**Chlorocebus sabaeus MYH9 – Myosin heavy chain 9 [A0A0D9R6E6]**

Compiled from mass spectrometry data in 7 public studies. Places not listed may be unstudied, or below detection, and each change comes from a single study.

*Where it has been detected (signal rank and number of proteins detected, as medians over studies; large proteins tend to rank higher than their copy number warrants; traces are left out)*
  Vero E6 cells [rank 4 of 5100 (2 studies, 2 to 7)]
  Vero E6 cells (Chlorocebus sabaeus with Severe acute respiratory syndrome coronavirus 2) [rank 10 of 2900 (6 studies, 2 to 23)]
  COS-7 cells [rank 2200 of 7900 (1 study)]